## Protein content of retinas from adult C57BL/6J mice [1-197 of 1578]

Retinas were dissected from adult C57BL/6J mice, each sample pooling retinas from two animals, and measured by label-free shotgun proteomics. These animals served as the normal controls in a study of sickle cell retinopathy. The retina is dominated by rod photoreceptors and also contains Müller glia, other neurons and blood vessels.

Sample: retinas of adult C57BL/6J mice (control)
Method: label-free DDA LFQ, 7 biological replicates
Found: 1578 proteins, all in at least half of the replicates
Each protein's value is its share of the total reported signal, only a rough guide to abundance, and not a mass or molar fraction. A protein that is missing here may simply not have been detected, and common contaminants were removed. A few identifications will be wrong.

| symbol | description | abundance (%) | seen in |
| --- | --- | --- | --- |
| H2bc18 | Histone H2B type 2-B | 7 | 7/7 |
| Eno1 | Alpha-enolase | 6.2 | 7/7 |
| Gapdh | Glyceraldehyde-3-phosphate dehydrogenase | 3.2 | 7/7 |
| H2ac20/Hist2h2aa1 | Histone H2A type 2-C | 3.1 | 7/7 |
| H1-4 | Histone H1.4 | 3 | 7/7 |
| Actb | Actin, cytoplasmic 1 | 2.8 | 7/7 |
| H4c1 | Histone H4 | 2.4 | 7/7 |
| Atp5f1b | ATP synthase F(1) complex catalytic subunit beta, mitochondrial | 2.4 | 7/7 |
| Aldoa | Fructose-bisphosphate aldolase A | 2.2 | 7/7 |
| Tubb4b | Tubulin beta-4B chain | 2.1 | 7/7 |
| H3c2 | Histone H3.2 | 2 | 7/7 |
| Glul | Glutamine synthetase | 1.7 | 7/7 |
| Pkm | Pyruvate kinase PKM | 1.7 | 7/7 |
| Tuba1b | Tubulin alpha-1B chain | 1.5 | 7/7 |
| Pgk1 | Phosphoglycerate kinase 1 | 1.3 | 7/7 |
| Atp1a3 | Sodium/potassium-transporting ATPase subunit alpha-3 | 1.3 | 7/7 |
| Hba | Hemoglobin subunit alpha | 1.1 | 7/7 |
| Ppia | Peptidyl-prolyl cis-trans isomerase A | 1.1 | 7/7 |
| H1-3 | Histone H1.3 | 1.1 | 7/7 |
| Hbb-b1 | Hemoglobin subunit beta-1 | 1 | 7/7 |
| Dpysl2 | Dihydropyrimidinase-related protein 2 | 1 | 7/7 |
| Vim | Vimentin | 1 | 7/7 |
| Sag | S-arrestin | 0.98 | 7/7 |
| Gnat1 | Guanine nucleotide-binding protein G(t) subunit alpha-1 | 0.97 | 7/7 |
| Tpi1 | Triosephosphate isomerase | 0.94 | 7/7 |
| Tkt | Transketolase | 0.89 | 7/7 |
| Ckb | Creatine kinase B-type | 0.88 | 7/7 |
| Pgam1 | Phosphoglycerate mutase 1 | 0.81 | 7/7 |
| Atp5f1a | ATP synthase F(1) complex subunit alpha, mitochondrial | 0.8 | 7/7 |
| Ldha | L-lactate dehydrogenase A chain | 0.73 | 7/7 |
| Tubb5 | Tubulin beta-5 chain | 0.67 | 7/7 |
| Hspa8 | Heat shock cognate 71 kDa protein | 0.63 | 7/7 |
| Slc25a4 | ADP/ATP translocase 1 | 0.63 | 7/7 |
| Got1 | Aspartate aminotransferase, cytoplasmic | 0.6 | 7/7 |
| Mdh2 | Malate dehydrogenase, mitochondrial | 0.59 | 7/7 |
| Gnb1 | Guanine nucleotide-binding protein G(I)/G(S)/G(T) subunit beta-1 | 0.56 | 7/7 |
| Rlbp1 | Retinaldehyde-binding protein 1 | 0.55 | 7/7 |
| H1-2 | Histone H1.2 | 0.49 | 7/7 |
| Ywhaz | 14-3-3 protein zeta/delta | 0.49 | 7/7 |
| Rbp3 | Retinol-binding protein 3 | 0.49 | 7/7 |
| Lmnb1 | Lamin-B1 | 0.49 | 7/7 |
| Cox5a | Cytochrome c oxidase subunit 5A, mitochondrial | 0.47 | 7/7 |
| Atp6v1a | V-type proton ATPase catalytic subunit A | 0.43 | 7/7 |
| Hsp90aa1 | Heat shock protein HSP 90-alpha | 0.42 | 7/7 |
| Eno2 | Gamma-enolase | 0.39 | 7/7 |
| Gngt1 | Guanine nucleotide-binding protein G(T) subunit gamma-T1 | 0.39 | 7/7 |
| Hnrnpa2b1 | Heterogeneous nuclear ribonucleoproteins A2/B1 | 0.39 | 7/7 |
| Taldo1 | Transaldolase | 0.38 | 7/7 |
| Cltc | Clathrin heavy chain 1 | 0.38 | 7/7 |
| Ywhab | 14-3-3 protein beta/alpha | 0.36 | 7/7 |
| Ywhae | 14-3-3 protein epsilon | 0.33 | 7/7 |
| Epb41l2 | Epb4.1l2 protein | 0.29 | 7/7 |
| Tubb2a | Tubulin beta-2A chain | 0.28 | 7/7 |
| Stxbp1 | Syntaxin-binding protein 1 | 0.28 | 7/7 |
| Gdi1 | Rab GDP dissociation inhibitor alpha | 0.28 | 7/7 |
| Atp6v1b2 | V-type proton ATPase subunit B, brain isoform | 0.27 | 7/7 |
| H1-1 | Histone H1.1 | 0.27 | 7/7 |
| Hist1h2ap/Hist1h2ao/Hist1h2an/… | Histone H2A type 1-P | 0.27 | 7/7 |
| Ywhaq | 14-3-3 protein theta | 0.26 | 7/7 |
| Crocc | Rootletin | 0.26 | 7/7 |
| Hnrnpm | Heterogeneous nuclear ribonucleoprotein M | 0.26 | 7/7 |
| H2bu2/H2bc26 | H2B.U histone 2 | 0.25 | 7/7 |
| Hspd1 | 60 kDa heat shock protein, mitochondrial | 0.24 | 7/7 |
| Mdh1 | Malate dehydrogenase, cytoplasmic | 0.24 | 7/7 |
| Ywhag | 14-3-3 protein gamma | 0.24 | 7/7 |
| Aldoc | Fructose-bisphosphate aldolase C | 0.24 | 7/7 |
| Uqcrc1 | Cytochrome b-c1 complex subunit 1, mitochondrial | 0.23 | 7/7 |
| H1-5 | Histone H1.5 | 0.22 | 7/7 |
| Sncb | Beta-synuclein | 0.22 | 7/7 |
| Got2 | Aspartate aminotransferase, mitochondrial | 0.21 | 7/7 |
| Slc25a5 | ADP/ATP translocase 2 | 0.2 | 7/7 |
| Atp5pd | ATP synthase peripheral stalk subunit d, mitochondrial | 0.2 | 7/7 |
| Hnrnpu | Heterogeneous nuclear ribonucleoprotein U | 0.2 | 7/7 |
| Vdac1 | Non-selective voltage-gated ion channel VDAC1 | 0.2 | 7/7 |
| Mif | Macrophage migration inhibitory factor | 0.2 | 7/7 |
| Hnrnpk | Heterogeneous nuclear ribonucleoprotein K | 0.19 | 7/7 |
| Uba1 | Ubiquitin-like modifier-activating enzyme 1 | 0.19 | 7/7 |
| Ddah1 | N(G),N(G)-dimethylarginine dimethylaminohydrolase 1 | 0.19 | 7/7 |
| Gnao1 | Guanine nucleotide-binding protein G(o) subunit alpha | 0.18 | 7/7 |
| Eef1a1 | Elongation factor 1-alpha 1 | 0.18 | 7/7 |
| Ldhb | L-lactate dehydrogenase B chain | 0.18 | 7/7 |
| Atp1a1 | Sodium/potassium-transporting ATPase subunit alpha-1 | 0.18 | 7/7 |
| Gpi | Glucose-6-phosphate isomerase | 0.18 | 7/7 |
| Dpysl3 | Dihydropyrimidinase-like 3 | 0.17 | 7/7 |
| Park7 | Parkinson disease protein 7 homolog | 0.17 | 7/7 |
| Atp5po | ATP synthase peripheral stalk subunit OSCP, mitochondrial | 0.17 | 7/7 |
| Sv2a | Synaptic vesicle glycoprotein 2A | 0.16 | 7/7 |
| Cryba1 | Beta-crystallin A1 | 0.16 | 7/7 |
| Prdx2 | Peroxiredoxin-2 | 0.16 | 7/7 |
| Vdac2 | Non-selective voltage-gated ion channel VDAC2 | 0.16 | 7/7 |
| Nsf | Vesicle-fusing ATPase | 0.15 | 7/7 |
| Pfkl | ATP-dependent 6-phosphofructokinase, liver type | 0.15 | 7/7 |
| Cox6c | Cytochrome c oxidase subunit 6C | 0.15 | 7/7 |
| Atp6v1e1 | V-type proton ATPase subunit E 1 | 0.15 | 7/7 |
| Snap25 | Synaptosomal-associated protein 25 | 0.15 | 7/7 |
| Pde6g | Retinal rod rhodopsin-sensitive cGMP 3',5'-cyclic phosphodiesterase subunit gamma | 0.14 | 7/7 |
| Pdc | Phosducin | 0.14 | 7/7 |
| Mtatp8 | ATP synthase F(0) complex subunit 8 | 0.14 | 7/7 |
| Vcp | Transitional endoplasmic reticulum ATPase | 0.14 | 7/7 |
| Arrb1 | Beta-arrestin-1 | 0.13 | 7/7 |
| Dnm1 | Dynamin-1 | 0.13 | 7/7 |
| Echdc1 | Ethylmalonyl-CoA decarboxylase | 0.13 | 7/7 |
| Hk1 | Hexokinase-1 | 0.13 | 7/7 |
| Atp5mf | ATP synthase F(0) complex subunit f, mitochondrial | 0.13 | 7/7 |
| Vamp2 | Vesicle-associated membrane protein 2 | 0.13 | 7/7 |
| Slc2a1 | Solute carrier family 2, facilitated glucose transporter member 1 | 0.13 | 7/7 |
| Ran | GTP-binding nuclear protein Ran | 0.13 | 7/7 |
| Idh3a | Isocitrate dehydrogenase [NAD] subunit alpha, mitochondrial | 0.12 | 7/7 |
| Hspe1 | 10 kDa heat shock protein, mitochondrial | 0.12 | 7/7 |
| Anp32e | Acidic leucine-rich nuclear phosphoprotein 32 family member E | 0.12 | 7/7 |
| Pebp1 | Phosphatidylethanolamine-binding protein 1 | 0.12 | 7/7 |
| Aco2 | Aconitate hydratase, mitochondrial | 0.12 | 7/7 |
| Ahcy | Adenosylhomocysteinase | 0.12 | 7/7 |
| Prdx5 | Peroxiredoxin-5, mitochondrial | 0.12 | 7/7 |
| Hspa9 | Stress-70 protein, mitochondrial | 0.11 | 7/7 |
| Khsrp | Far upstream element-binding protein 2 | 0.11 | 7/7 |
| Npm1 | Nucleophosmin | 0.11 | 7/7 |
| Atp1b2 | Sodium/potassium-transporting ATPase subunit beta-2 | 0.11 | 7/7 |
| Cfl1 | Cofilin-1 | 0.11 | 7/7 |
| Rom1 | Rod outer segment membrane protein 1 | 0.11 | 7/7 |
| Hmgb1 | High mobility group protein B1 | 0.1 | 7/7 |
| Gstp1 | Glutathione S-transferase P 1 | 0.1 | 7/7 |
| Tma7 | Translation machinery-associated protein 7 | 0.1 | 7/7 |
| Ywhah | 14-3-3 protein eta | 0.1 | 7/7 |
| Prdx1 | Peroxiredoxin-1 | 0.098 | 7/7 |
| Prdx6 | Peroxiredoxin-6 | 0.098 | 7/7 |
| Hint1 | Adenosine 5'-monophosphoramidase HINT1 | 0.098 | 7/7 |
| Slc25a3 | Solute carrier family 25 member 3 | 0.096 | 7/7 |
| Hsp90ab1 | Heat shock protein HSP 90-beta | 0.096 | 7/7 |
| Sh3gl2 | Endophilin-A1 | 0.095 | 7/7 |
| Pdia3 | Protein disulfide-isomerase A3 | 0.093 | 7/7 |
| Atp2b1 | Plasma membrane calcium-transporting ATPase 1 | 0.092 | 7/7 |
| Hnrnpa1 | Heterogeneous nuclear ribonucleoprotein A1 | 0.091 | 7/7 |
| Thy1 | Thy-1 membrane glycoprotein | 0.091 | 7/7 |
| Pde6a | Rod cGMP-specific 3',5'-cyclic phosphodiesterase subunit alpha | 0.091 | 7/7 |
| Ndufs1 | NADH-ubiquinone oxidoreductase 75 kDa subunit, mitochondrial | 0.09 | 7/7 |
| Cct8 | T-complex protein 1 subunit theta | 0.09 | 7/7 |
| Hnrnpl | Heterogeneous nuclear ribonucleoprotein L | 0.09 | 7/7 |
| Hspa5 | Endoplasmic reticulum chaperone BiP | 0.089 | 7/7 |
| Sfn | 14-3-3 protein sigma | 0.086 | 7/7 |
| H1-0 | Histone H1.0 | 0.086 | 7/7 |
| Cse1l | Exportin-2 | 0.083 | 7/7 |
| Hsp90b1 | Endoplasmin | 0.083 | 7/7 |
| Cplx4 | Complexin-4 | 0.083 | 7/7 |
| Atp6v0a1 | V-type proton ATPase 116 kDa subunit a 1 | 0.083 | 7/7 |
| Pcbp1 | Poly(rC)-binding protein 1 | 0.083 | 7/7 |
| Impdh1 | Inosine-5'-monophosphate dehydrogenase 1 | 0.082 | 7/7 |
| Cs | Citrate synthase, mitochondrial | 0.082 | 7/7 |
| Glo1 | Lactoylglutathione lyase | 0.08 | 7/7 |
| Ca2 | Carbonic anhydrase 2 | 0.08 | 7/7 |
| Tpm3 | Tropomyosin alpha-3 chain | 0.079 | 7/7 |
| Dync1h1 | Cytoplasmic dynein 1 heavy chain 1 | 0.079 | 7/7 |
| Ncam1 | Neural cell adhesion molecule 1 | 0.078 | 7/7 |
| Grk1 | Rhodopsin kinase GRK1 | 0.078 | 7/7 |
| Map4 | Microtubule-associated protein 4 | 0.077 | 7/7 |
| Guk1 | Guanylate kinase | 0.077 | 7/7 |
| Hnrnpc | Heterogeneous nuclear ribonucleoproteins C1/C2 | 0.077 | 7/7 |
| Sptbn1 | Spectrin beta chain, non-erythrocytic 1 | 0.076 | 7/7 |
| Eef2 | Elongation factor 2 | 0.076 | 7/7 |
| Stx1b | Syntaxin-1B | 0.075 | 7/7 |
| Pacsin1 | Protein kinase C and casein kinase substrate in neurons protein 1 | 0.074 | 7/7 |
| Hmgb2 | High mobility group protein B2 | 0.074 | 7/7 |
| H2az2/H2az1 | Histone H2A.V | 0.074 | 7/7 |
| Ppp2r1a | Serine/threonine-protein phosphatase 2A 65 kDa regulatory subunit A alpha isoform | 0.073 | 7/7 |
| Tubb4a | Tubulin beta-4A chain | 0.072 | 7/7 |
| Clta | Clathrin light chain A | 0.072 | 7/7 |
| Macroh2a1 | Core histone macro-H2A.1 | 0.072 | 7/7 |
| Acat1 | Acetyl-CoA acetyltransferase, mitochondrial | 0.072 | 7/7 |
| Prph2 | Peripherin-2 | 0.071 | 7/7 |
| Acly | ATP-citrate synthase | 0.071 | 7/7 |
| Cryba2 | Beta-crystallin A2 | 0.07 | 7/7 |
| Rpl4 | Large ribosomal subunit protein uL4 | 0.07 | 7/7 |
| Pde6b | Rod cGMP-specific 3',5'-cyclic phosphodiesterase subunit beta | 0.07 | 7/7 |
| Ddx39b | Spliceosome RNA helicase Ddx39b | 0.068 | 7/7 |
| Ube2v1 | Ubiquitin-conjugating enzyme E2 variant 1 | 0.068 | 7/7 |
| Lmnb2 | Lamin-B2 | 0.067 | 7/7 |
| Hspa4l | Heat shock 70 kDa protein 4L | 0.066 | 7/7 |
| Crym | Ketimine reductase mu-crystallin | 0.065 | 7/7 |
| Sfpq | Splicing factor, proline- and glutamine-rich | 0.064 | 7/7 |
| Aldh1a1 | Aldehyde dehydrogenase 1A1 | 0.064 | 7/7 |
| Pfkp | ATP-dependent 6-phosphofructokinase, platelet type | 0.064 | 7/7 |
| Crygc | Gamma-crystallin C | 0.063 | 7/7 |
| Snap91 | Clathrin coat assembly protein AP180 | 0.061 | 7/7 |
| Rpl3 | Large ribosomal subunit protein uL3 | 0.061 | 7/7 |
| Rac1/Rac3 | Ras-related C3 botulinum toxin substrate 1 | 0.061 | 7/7 |
| Atp5f1d | ATP synthase F(1) complex subunit delta, mitochondrial | 0.06 | 7/7 |
| Acta1 | Actin, alpha skeletal muscle | 0.06 | 7/7 |
| Slc12a5 | Solute carrier family 12 member 5 | 0.06 | 7/7 |
| Ptms | Parathymosin | 0.059 | 7/7 |
| Uqcrc2 | Cytochrome b-c1 complex subunit 2, mitochondrial | 0.059 | 7/7 |
| Sptan1 | Spectrin alpha chain, non-erythrocytic 1 | 0.058 | 7/7 |
| Ctbp2 | C-terminal-binding protein 2 | 0.058 | 7/7 |
| Rps21 | Small ribosomal subunit protein eS21 | 0.057 | 7/7 |
| Psip1 | PC4 and SFRS1-interacting protein | 0.057 | 7/7 |
| Slc3a2 | Amino acid transporter heavy chain SLC3A2 | 0.056 | 7/7 |
| Rps27a/Uba52/Ubb/… | Ubiquitin-ribosomal protein eS31 fusion protein | 0.056 | 7/7 |
| Uqcrb | Cytochrome b-c1 complex subunit 7 | 0.056 | 6/7 |

Glycolytic enzymes such as alpha-enolase, GAPDH and aldolase rank near the top, alongside abundant histones from the densely packed photoreceptor nuclei. Rod phototransduction proteins (S-arrestin, rod transducin alpha and gamma) and Müller glia markers (glutamine synthetase, retinaldehyde-binding protein 1) are prominent. Hemoglobin comes from blood retained in the tissue.